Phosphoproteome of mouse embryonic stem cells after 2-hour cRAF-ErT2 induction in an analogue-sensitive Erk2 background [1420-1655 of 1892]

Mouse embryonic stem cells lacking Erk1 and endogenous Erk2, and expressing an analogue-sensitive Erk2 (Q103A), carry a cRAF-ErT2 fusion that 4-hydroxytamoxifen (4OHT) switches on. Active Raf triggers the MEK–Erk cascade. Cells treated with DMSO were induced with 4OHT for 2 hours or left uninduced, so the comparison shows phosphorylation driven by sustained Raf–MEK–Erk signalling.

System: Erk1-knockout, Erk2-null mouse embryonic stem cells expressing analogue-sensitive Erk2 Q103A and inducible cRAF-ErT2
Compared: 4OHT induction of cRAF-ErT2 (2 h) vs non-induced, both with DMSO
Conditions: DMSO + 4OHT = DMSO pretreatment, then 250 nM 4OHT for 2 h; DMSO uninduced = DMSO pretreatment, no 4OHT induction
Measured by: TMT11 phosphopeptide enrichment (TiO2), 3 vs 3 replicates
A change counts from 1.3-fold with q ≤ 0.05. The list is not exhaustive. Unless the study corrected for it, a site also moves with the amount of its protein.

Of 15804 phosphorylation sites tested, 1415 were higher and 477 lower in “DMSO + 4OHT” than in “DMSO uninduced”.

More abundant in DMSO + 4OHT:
Erf T529 – ETS domain-containing transcription factor ERF [P70459]	1.8-fold
Huwe1 S1903 – E3 ubiquitin-protein ligase HUWE1 [Q7TMY8]	1.8-fold
Bdp1 S1870 – Transcription factor TFIIIB component B'' homolog [Q571C7]	1.8-fold
Phyhipl S11 – Phytanoyl-CoA hydroxylase-interacting protein-like [Q8BGT8]	1.8-fold
Ralgapa1 T753 – Ral GTPase-activating protein subunit alpha-1 [Q6GYP7]	1.8-fold
Ppp6r1 T524 – Serine/threonine-protein phosphatase 6 regulatory subunit 1 [Q7TSI3]	1.8-fold
Kmt2d S2217 – Histone-lysine N-methyltransferase 2D [Q6PDK2]	1.8-fold
Pals2 S110 – Protein PALS2 [Q9JLB0]	1.8-fold
Mtcl1 T611 – Microtubule cross-linking factor 1 [Q3UHU5]	1.8-fold
Stk10 S437 – Serine/threonine-protein kinase 10 [O55098]	1.7-fold
Dlgap3 S712 – Disks large-associated protein 3 [Q6PFD5]	1.7-fold
Ldlrap1 S14 – Low density lipoprotein receptor adapter protein 1 [Q8C142]	1.7-fold
Nup35 S22 – Nucleoporin NUP35 [Q8R4R6]	1.7-fold
Sae1 S189 – SUMO-activating enzyme subunit 1 [Q9R1T2]	1.7-fold
Slx9 S192 – Ribosome biogenesis protein SLX9 homolog [P58468]	1.7-fold
Pcf11 S777 – Pre-mRNA cleavage complex 2 protein Pcf11 [G3X9Z4]	1.7-fold
Ndel1 S215 and/or T219 – Nuclear distribution protein nudE-like 1 [Q9ERR1]	1.7-fold
Shroom3 S1217 – Protein Shroom3 [Q9QXN0]	1.7-fold
C2cd5 S305 – C2 domain-containing protein 5 [Q7TPS5]	1.7-fold
Trpm7 S1502 – Transient receptor potential cation channel subfamily M member 7 [Q923J1]	1.7-fold
Gabpa S299 – GA-binding protein alpha chain [Q00422]	1.7-fold
Arfgef2 S621 – Brefeldin A-inhibited guanine nucleotide-exchange protein 2 [A2A5R2]	1.7-fold
Dync1i2 S81 – Cytoplasmic dynein 1 intermediate chain 2 [O88487]	1.7-fold
Atxn2l S453 – Ataxin-2-like protein [Q7TQH0]	1.7-fold
Bud13 S247 – BUD13 homolog [Q8R149]	1.7-fold
Msh6 S77 – DNA mismatch repair protein Msh6 [P54276]	1.7-fold
Nup214 S660 – Nuclear pore complex protein Nup214 [Q80U93]	1.7-fold
Tom1 S462 – Target of Myb1 membrane trafficking protein [O88746]	1.7-fold
Rtn4 S690 – Reticulon-4 [Q99P72]	1.7-fold
Cul4b S200 – Cullin-4B [A2A432]	1.7-fold
Lrch4 S513 – Leucine-rich repeat and calponin homology domain-containing protein 4 [Q921G6]	1.7-fold
Tanc1 S204 – Protein TANC1 [Q0VGY8]	1.7-fold
Tacc2 T521 – Transforming acidic coiled-coil-containing protein 2 [Q9JJG0]	1.7-fold
Cep70 S23 – Centrosomal protein of 70 kDa [Q6IQY5]	1.7-fold
Trim28 S438 – Transcription intermediary factor 1-beta [Q62318]	1.7-fold
Garre1 S662 – Granule associated Rac and RHOG effector 1 [Q8C5X1]	1.7-fold
Wwc1 S523 – Protein KIBRA [Q5SXA9]	1.7-fold
Cdc27 S365 – Cell division cycle protein 27 homolog [A2A6Q5]	1.7-fold
Prrc2b S418 – Protein PRRC2B [Q7TPM1]	1.7-fold
Casp8ap2 S1876 – CASP8-associated protein 2 [Q9WUF3]	1.7-fold
Ccsap S222 – Centriole, cilia and spindle-associated protein [Q8QZT2]	1.7-fold
Shroom2 T137 – Protein Shroom2 [A2ALU4]	1.7-fold
Rgs12 S169 – Regulator of G-protein signaling 12 [Q8CGE9]	1.7-fold
Zfr S1054 – Zinc finger RNA-binding protein [O88532]	1.7-fold
EPB41L1 S544 – Band 4.1-like protein 1 [Q9H4G0]	1.7-fold
Cep55 S428 – Centrosomal protein of 55 kDa [Q8BT07]	1.7-fold
Tom1 S464 – Target of Myb1 membrane trafficking protein [O88746]	1.7-fold
Ect2 S372 – Protein ECT2 [Q07139]	1.7-fold
Mybbp1a S1303 – Myb-binding protein 1A [Q7TPV4]	1.7-fold
Pdlim7 S209 – PDZ and LIM domain protein 7 [Q3TJD7]	1.7-fold
Ahnak S5555 – AHNAK nucleoprotein [E9Q616]	1.7-fold
Kmt2a S2197 – Histone-lysine N-methyltransferase 2A [P55200]	1.7-fold
N4bp3 S529 – NEDD4-binding protein 3 [Q8C7U1]	1.7-fold
Rasgrp2 S556 – RAS guanyl-releasing protein 2 [Q9QUG9]	1.7-fold
Pak1 S223 – Serine/threonine-protein kinase PAK 1 [O88643]	1.7-fold
Plekhg3 S1134 – Pleckstrin homology domain-containing family G member 3 [Q4VAC9]	1.7-fold
Plekhg3 S1141 – Pleckstrin homology domain-containing family G member 3 [Q4VAC9]	1.7-fold
Raf1 T324 – RAF proto-oncogene serine/threonine-protein kinase [Q99N57]	1.7-fold
Arhgap27 S459 and/or T464 – Rho GTPase-activating protein 27 [A2AB59]	1.7-fold
Lrch4 S515 – Leucine-rich repeat and calponin homology domain-containing protein 4 [Q921G6]	1.7-fold
Dab2ip S992 – Disabled homolog 2-interacting protein [Q3UHC7]	1.7-fold
Nde1 S326 – Nuclear distribution protein nudE homolog 1 [Q9CZA6]	1.7-fold
Rif1 T2193 – Telomere-associated protein RIF1 [Q6PR54]	1.7-fold
Sympk S494 – Symplekin [Q80X82]	1.7-fold
Ppp1r12a S509 – Protein phosphatase 1 regulatory subunit 12A [Q9DBR7]	1.7-fold
Srgap2 S994 – SLIT-ROBO Rho GTPase-activating protein 2 [Q91Z67]	1.7-fold
Son S94 – Protein SON [Q9QX47]	1.7-fold
Pkp4 S511 – Plakophilin-4 [Q68FH0]	1.7-fold
Map1b S1260 – Microtubule-associated protein 1B [P14873]	1.7-fold
Git1 S580 – ARF GTPase-activating protein GIT1 [Q68FF6]	1.7-fold
Cobl S235 – Protein cordon-bleu [Q5NBX1]	1.7-fold
Camsap3 S334 – Calmodulin-regulated spectrin-associated protein 3 [Q80VC9]	1.7-fold
Bicd2 S817 – Protein bicaudal D homolog 2 [Q921C5]	1.7-fold
Nop2 S584 and/or T588 – 28S rRNA (cytosine-C(5))-methyltransferase [Q922K7]	1.7-fold
Eps8l2 S204 – Epidermal growth factor receptor kinase substrate 8-like protein 2 [Q99K30]	1.7-fold
Zc3h3 S917 – Zinc finger CCCH domain-containing protein 3 [Q8CHP0]	1.7-fold
Tsc1 S1074 – Hamartin [Q9EP53]	1.7-fold
Wnk3 S1595 – Serine/threonine-protein kinase WNK3 [Q80XP9]	1.7-fold
Riox1 S107 – Ribosomal oxygenase 1 [Q9JJF3]	1.7-fold
Thrap3 S257 – Thyroid hormone receptor-associated protein 3 [Q569Z6]	1.7-fold
Ddi2 S127 – Protein DDI1 homolog 2 [A2ADY9]	1.7-fold
Jmjd1c S137 – Probable JmjC domain-containing histone demethylation protein 2C [Q69ZK6]	1.7-fold
Camk2b T287 – Calcium/calmodulin-dependent protein kinase type II subunit beta [P28652]	1.7-fold
Ubr4 S181 – E3 ubiquitin-protein ligase UBR4 [A2AN08]	1.7-fold
Lmnb1 T21 – Lamin-B1 [P14733]	1.7-fold
Kmt2d S2597 – Histone-lysine N-methyltransferase 2D [Q6PDK2]	1.7-fold
Numa1 T1976 – Nuclear mitotic apparatus protein 1 [E9Q7G0]	1.7-fold
Tom1 T154 and/or T164 – Target of Myb1 membrane trafficking protein [O88746]	1.7-fold
Wdtc1 S513 – WD and tetratricopeptide repeats protein 1 [Q80ZK9]	1.7-fold
Brca1 S502 – Breast cancer type 1 susceptibility protein homolog [P48754]	1.7-fold
Mybbp1a S1329 – Myb-binding protein 1A [Q7TPV4]	1.7-fold
Scrib S1209 – Protein scribble homolog [Q80U72]	1.7-fold
Ampd2 S113 – AMP deaminase 2 [Q9DBT5]	1.7-fold
Map1b S1497 – Microtubule-associated protein 1B [P14873]	1.7-fold
Fam169a S512 – Soluble lamin-associated protein of 75 kDa [Q5XG69]	1.7-fold
Pcnt S1437 – Pericentrin [P48725]	1.7-fold
Gabpa S303 – GA-binding protein alpha chain [Q00422]	1.7-fold
Gtse1 S398 – G2 and S phase-expressed protein 1 [Q8R080]	1.7-fold
Rhbdf2 S295 and/or S298 – Inactive rhomboid protein 2 [Q80WQ6]	1.7-fold
Top2a S1419 – DNA topoisomerase 2-alpha [Q01320]	1.7-fold
Rfc1 Y167 – Replication factor C subunit 1 [P35601]	1.7-fold
Ptov1 S73 – Prostate tumor-overexpressed gene 1 protein homolog [Q91VU8]	1.7-fold
Atg2b S1003 – Autophagy-related protein 2 homolog B [Q80XK6]	1.7-fold
Pnn S698 – Pinin [O35691]	1.7-fold
Ldlrap1 S198 – Low density lipoprotein receptor adapter protein 1 [Q8C142]	1.7-fold
Mettl2 S140 – tRNA N(3)-cytidine methyltransferase METTL2 [Q8BMK1]	1.7-fold
Mtcl1 T613 – Microtubule cross-linking factor 1 [Q3UHU5]	1.7-fold
Erbb2 S1103 – Receptor tyrosine-protein kinase erbB-2 [P70424]	1.7-fold
Ppp1r12c S406 – Protein phosphatase 1 regulatory subunit 12C [Q3UMT1]	1.7-fold
Arid4b S666 – AT-rich interactive domain-containing protein 4B [A2CG63]	1.7-fold
Fam193a S1136 – Protein FAM193A [Q8CGI1]	1.7-fold
Pi4k2a S464 – Phosphatidylinositol 4-kinase type 2-alpha [Q2TBE6]	1.7-fold
Cnot4 S432 – CCR4-NOT transcription complex subunit 4 [Q8BT14]	1.7-fold
Pan2 S784 – PAN2-PAN3 deadenylation complex catalytic subunit Pan2 [Q8BGF7]	1.7-fold
STK26 S4 – Serine/threonine-protein kinase 26 [Q9P289]	1.7-fold
Tet2 S376 – Methylcytosine dioxygenase TET2 [Q4JK59]	1.7-fold
Mcm3ap S1368 – Germinal-center associated nuclear protein [Q9WUU9]	1.6-fold
Ubr4 S208 – E3 ubiquitin-protein ligase UBR4 [A2AN08]	1.6-fold
Taf1 S1690 – Transcription initiation factor TFIID subunit 1 [Q80UV9]	1.6-fold
Tarbp2 S151 – RISC-loading complex subunit TARBP2 [P97473]	1.6-fold
Sec16a S1995 – Protein transport protein Sec16A [E9QAT4]	1.6-fold
Irf2bpl S636 – Probable E3 ubiquitin-protein ligase IRF2BPL [Q8K3X4]	1.6-fold
Gigyf1 S28 – GRB10-interacting GYF protein 1 [Q99MR1]	1.6-fold
Slc9a1 S776 – Sodium/hydrogen exchanger 1 [Q61165]	1.6-fold
Dlc1 T332 – Rho GTPase-activating protein 7 [Q9R0Z9]	1.6-fold
Hnrnpul1 S513 – Heterogeneous nuclear ribonucleoprotein U-like protein 1 [Q8VDM6]	1.6-fold
Kmt2d S2684 – Histone-lysine N-methyltransferase 2D [Q6PDK2]	1.6-fold
Ehbp1 S378 – EH domain-binding protein 1 [Q69ZW3]	1.6-fold
Plekhg3 S1129 – Pleckstrin homology domain-containing family G member 3 [Q4VAC9]	1.6-fold
Hirip3 S80 – HIRA-interacting protein 3 [Q8BLH7]	1.6-fold
Frmd8 T439 – FERM domain-containing protein 8 [Q3UFK8]	1.6-fold
Dennd2b S83 – DENN domain-containing protein 2B [Q924W7]	1.6-fold
Arhgef40 S1080 – Rho guanine nucleotide exchange factor 40 [Q3UPH7]	1.6-fold
Pxn S83 – Paxillin [Q8VI36]	1.6-fold
Ethe1 S14 – Persulfide dioxygenase ETHE1, mitochondrial [Q9DCM0]	1.6-fold
Alms1 S2416 – Centrosome-associated protein ALMS1 [Q8K4E0]	1.6-fold
Ccdc88c S1992 – Protein Daple [Q6VGS5]	1.6-fold
Map1b S1271 – Microtubule-associated protein 1B [P14873]	1.6-fold
Atg2b S496 – Autophagy-related protein 2 homolog B [Q80XK6]	1.6-fold
Med24 S871 – Mediator of RNA polymerase II transcription subunit 24 [Q99K74]	1.6-fold
Rrp7a S99 – Ribosomal RNA-processing protein 7 homolog A [Q9D1C9]	1.6-fold
PI4KA S257 – Phosphatidylinositol 4-kinase alpha [P42356]	1.6-fold
Nhsl3 S883 – NHS-like protein 3 [A2A7S8]	1.6-fold
Prrc2a T807 – Protein PRRC2A [Q7TSC1]	1.6-fold
Tnks1bp1 S1706 – 182 kDa tankyrase-1-binding protein [P58871]	1.6-fold
Gtse1 T406 – G2 and S phase-expressed protein 1 [Q8R080]	1.6-fold
BCL11A S201 and/or T208 – BCL11 transcription factor A [Q9H165]	1.6-fold
Pdlim4 S119 – PDZ and LIM domain protein 4 [P70271]	1.6-fold
Pom121 S349 – Nuclear envelope pore membrane protein POM 121 [Q8K3Z9]	1.6-fold
Tpr S2223 – Nucleoprotein TPR [F6ZDS4]	1.6-fold
Ahctf1 S1928 – Protein ELYS [Q8CJF7]	1.6-fold
Dennd2b S87 – DENN domain-containing protein 2B [Q924W7]	1.6-fold
PCNP T139 – PEST proteolytic signal-containing nuclear protein [Q8WW12]	1.6-fold
Sacs S2513 – Sacsin [Q9JLC8]	1.6-fold
SRGAP3 S919 – SLIT-ROBO Rho GTPase-activating protein 3 [O43295]	1.6-fold
Nup98 T1056 – Nuclear pore complex protein Nup98-Nup96 [Q6PFD9]	1.6-fold
PI4KA T255 – Phosphatidylinositol 4-kinase alpha [P42356]	1.6-fold
Srp72 S625 – Signal recognition particle subunit SRP72 [F8VQC1]	1.6-fold
Poldip3 T140 – Polymerase delta-interacting protein 3 [Q8BG81]	1.6-fold
Mex3d S484 – RNA-binding protein MEX3D [Q3UE17]	1.6-fold
Arhgap12 S163 – Rho GTPase-activating protein 12 [Q8C0D4]	1.6-fold
Plekhg3 S76 – Pleckstrin homology domain-containing family G member 3 [Q4VAC9]	1.6-fold
Cdca2 S572 – Cell division cycle-associated protein 2 [Q14B71]	1.6-fold
Prpf3 S133 – U4/U6 small nuclear ribonucleoprotein Prp3 [Q922U1]	1.6-fold
Setd1a S1160 – Histone-lysine N-methyltransferase SETD1A [E9PYH6]	1.6-fold
Rrp1b S698 – Ribosomal RNA processing protein 1 homolog B [Q91YK2]	1.6-fold
Dtl S487 – Denticleless protein homolog [Q3TLR7]	1.6-fold
Mga S448 – MAX gene-associated protein [A2AWL7]	1.6-fold
Dnajc6 S595 – Auxilin [Q80TZ3]	1.6-fold
Mex3a S308 – Mex3 RNA binding family member A [G3UYU0]	1.6-fold
Dbnl S280 – Drebrin-like protein [Q62418]	1.6-fold
Zcchc8 S660 – Zinc finger CCHC domain-containing protein 8 [Q9CYA6]	1.6-fold
Pdxdc1 T691 – Pyridoxal-dependent decarboxylase domain-containing protein 1 [Q99K01]	1.6-fold
Araf Y155 – Serine/threonine-protein kinase A-Raf [P04627]	1.6-fold
Smtnl2 S299 – Smoothelin-like protein 2 [Q8CI12]	1.6-fold
Lin9 S309 – Protein lin-9 homolog [Q8C735]	1.6-fold
Mtmr7 S595 – Phosphatidylinositol-3-phosphate phosphatase MTMR7 [Q9Z2C9]	1.6-fold
Plekha7 S480 – Pleckstrin homology domain-containing family A member 7 [Q3UIL6]	1.6-fold
Add1 T610 – Alpha-adducin [Q9QYC0]	1.6-fold
Dot1l S1094 – Histone-lysine N-methyltransferase, H3 lysine-79 specific [Q6XZL8]	1.6-fold
Slc1a5 S518 – Neutral amino acid transporter B(0) [P51912]	1.6-fold
Sgtb S297 – Small glutamine-rich tetratricopeptide repeat-containing protein beta [Q8VD33]	1.6-fold
Znf185 S73 – Zinc finger protein 185 [Q62394]	1.6-fold
Map1b S1775 – Microtubule-associated protein 1B [P14873]	1.6-fold
Spindoc S122 – Spindlin interactor and repressor of chromatin-binding protein [Q05AH6]	1.6-fold
Peak1 S569 – Inactive tyrosine-protein kinase PEAK1 [Q69Z38]	1.6-fold
Irf2bpl S637 – Probable E3 ubiquitin-protein ligase IRF2BPL [Q8K3X4]	1.6-fold
Mki67 T2106 – Proliferation marker protein Ki-67 [E9PVX6]	1.6-fold
Ppp6r1 S530 – Serine/threonine-protein phosphatase 6 regulatory subunit 1 [Q7TSI3]	1.6-fold
Dbnl S277 – Drebrin-like protein [Q62418]	1.6-fold
Zbtb21 T453 – Zinc finger and BTB domain containing 21 [E9Q444]	1.6-fold
DMD S3549 – Dystrophin [P11532]	1.6-fold
Tjap1 T417 – Tight junction-associated protein 1 [Q9DCD5]	1.6-fold
Nol9 T91 – Polynucleotide 5'-hydroxyl-kinase NOL9 [Q3TZX8]	1.6-fold
Cdc42bpb S1688 – Serine/threonine-protein kinase MRCK beta [Q7TT50]	1.6-fold
Clasp2 S1005 – CLIP-associating protein 2 [Q8BRT1]	1.6-fold
Rrp1b S672 – Ribosomal RNA processing protein 1 homolog B [Q91YK2]	1.6-fold
Nck1 S166 – SH2/SH3 adapter protein Nck1 [Q99M51]	1.6-fold
Numa1 T1982 – Nuclear mitotic apparatus protein 1 [E9Q7G0]	1.6-fold
Plekhg3 S1155 and/or S1158 – Pleckstrin homology domain-containing family G member 3 [Q4VAC9]	1.6-fold
Ric1 T995 – Guanine nucleotide exchange factor subunit RIC1 [Q69ZJ7]	1.6-fold
Fermt2 S199 – Fermitin family homolog 2 [Q8CIB5]	1.6-fold
Uhrf1 S519 – E3 ubiquitin-protein ligase UHRF1 [Q8VDF2]	1.6-fold
E2f8 T58 – Transcription factor E2F8 [Q58FA4]	1.6-fold
Tmem209 S265 – Transmembrane protein 209 [Q8BRG8]	1.6-fold
Ticrr S866 – Treslin [Q8BQ33]	1.6-fold
STAT3 T716 – Signal transducer and activator of transcription 3 [P40763]	1.6-fold
Ets2 S299 – Protein C-ets-2 [P15037]	1.6-fold
Srgap2 S990 – SLIT-ROBO Rho GTPase-activating protein 2 [Q91Z67]	1.6-fold
Rbms2 S33 – RNA-binding motif, single-stranded-interacting protein 2 [Q8VC70]	1.6-fold
Psmd1 T273 – 26S proteasome non-ATPase regulatory subunit 1 [Q3TXS7]	1.6-fold
Pdcd11 S1149 – Protein RRP5 homolog [Q6NS46]	1.6-fold
TCF4 S92 – Transcription factor 4 [P15884]	1.6-fold
Fnbp1 T294 – Formin-binding protein 1 [Q80TY0]	1.6-fold
Ect2 S376 – Protein ECT2 [Q07139]	1.6-fold
Nhsl3 S959 – NHS-like protein 3 [A2A7S8]	1.6-fold
Rc3h2 T799 and/or S801 – Roquin-2 [P0C090]	1.6-fold
Ncor2 S2015 – Nuclear receptor corepressor 2 [Q9WU42]	1.6-fold
Arhgef12 S341 – Rho guanine nucleotide exchange factor 12 [Q8R4H2]	1.6-fold
Zswim8 S564 – Zinc finger SWIM domain-containing protein 8 [Q3UHH1]	1.6-fold
Dennd1a S520 – DENN domain-containing protein 1A [Q8K382]	1.6-fold
Ubr4 S212 – E3 ubiquitin-protein ligase UBR4 [A2AN08]	1.6-fold
Nolc1 T357 – Nucleolar and coiled-body phosphoprotein 1 [E9Q5C9]	1.6-fold
Mark2 S40 – Serine/threonine-protein kinase MARK2 [Q05512]	1.6-fold
Dmtn S26 – Dematin [Q9WV69]	1.6-fold
Surf6 S97 – Surfeit locus protein 6 [P70279]	1.6-fold
Rexo1 S487 – RNA exonuclease 1 homolog [Q7TT28]	1.6-fold
Tcf12 S583 – Transcription factor 12 [Q61286]	1.6-fold
Phldb2 S465 – Pleckstrin homology-like domain family B member 2 [Q8K1N2]	1.6-fold
Eps8 S684 – Epidermal growth factor receptor kinase substrate 8 [Q08509]	1.6-fold
Apc S2129 – Adenomatous polyposis coli protein [Q61315]	1.6-fold
Ppfibp1 S40 – Liprin-beta-1 [Q8C8U0]	1.6-fold
Igf2r S2393 – Cation-independent mannose-6-phosphate receptor [Q07113]	1.6-fold
SEPTIN7 S423 – Septin-7 [Q16181]	1.6-fold
Supt20h S515 – Transcription factor SPT20 homolog [Q7TT00]	1.5-fold
Arhgef12 S1327 – Rho guanine nucleotide exchange factor 12 [Q8R4H2]	1.5-fold